His3.3A (Histone H3) in Drosophila melanogaster

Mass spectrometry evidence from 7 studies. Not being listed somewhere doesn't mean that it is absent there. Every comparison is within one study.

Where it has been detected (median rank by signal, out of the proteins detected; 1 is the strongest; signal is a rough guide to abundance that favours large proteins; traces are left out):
  male accessory gland | rank 49 of 1500 (1 study)
  female reproductive tract | rank 160 of 1700 (1 study)
  whole body | rank 1500 of 3100 (1 study)

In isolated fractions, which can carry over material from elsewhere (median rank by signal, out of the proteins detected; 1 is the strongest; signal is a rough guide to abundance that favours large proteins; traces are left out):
  embryo, nucleus | rank 2 of 3600 (1 study)

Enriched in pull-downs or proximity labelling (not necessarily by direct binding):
  anti-GFP pull-downs from embryos of Drosophila melanogaster; ORC2-GFP pull-down vs Oregon R control pull-down: 63× (n=3)
  NeutrAvidin pull-downs of biotinylated proteins from fat body of Drosophila melanogaster larvae 6 h after wing imaginal disc ablation; Golgi Mgat2-TurboID vs cytosolic V5-TurboID labeling: 2.3× (n=3)
  NeutrAvidin pull-downs of biotinylated proteins from fat body of Drosophila melanogaster larvae 6 h after wing imaginal disc ablation; ER BirA*G3-ER vs cytosolic V5-TurboID labeling: 2.9× (n=3)
  NeutrAvidin pull-downs of biotinylated proteins from fat body of Drosophila melanogaster larvae 0 h after wing imaginal disc ablation; Golgi Mgat2-TurboID vs cytosolic V5-TurboID labeling: 3.8× (n=3)
  NeutrAvidin pull-downs of biotinylated proteins from fat body of Drosophila melanogaster larvae 0 h after wing imaginal disc ablation; ER BirA*G3-ER vs cytosolic V5-TurboID labeling: 5.7× (n=3)
  anti-HA pull-downs from wing imaginal discs of third-instar Drosophila melanogaster larvae; SmD3::HA pull-down vs no-tag control: 7.3× (n=4)

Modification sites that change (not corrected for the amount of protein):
  K57 SUMOylation (diGly remnant on lysine) (C0HL66): ovaries of adult Drosophila melanogaster, Ni-affinity purified and K-GG enriched; 6xHis-SUMO-TR pull-down vs wild-type control pull-down: quantified only in His-SUMO (n=3)